**TG 8:0_16:0_22:6**

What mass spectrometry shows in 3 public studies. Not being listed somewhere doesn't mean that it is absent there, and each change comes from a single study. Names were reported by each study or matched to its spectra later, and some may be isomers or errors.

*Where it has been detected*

- liver (Mus musculus) | 2 studies
- adipose tissue (Mus musculus) | 1 study

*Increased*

- ethanol binge (5 g/kg, 9 h) vs saline, fat-1 mice on a high-fat diet [liver of female fat-1 transgenic mice fed a high-fat diet]: 2.6× (n=7)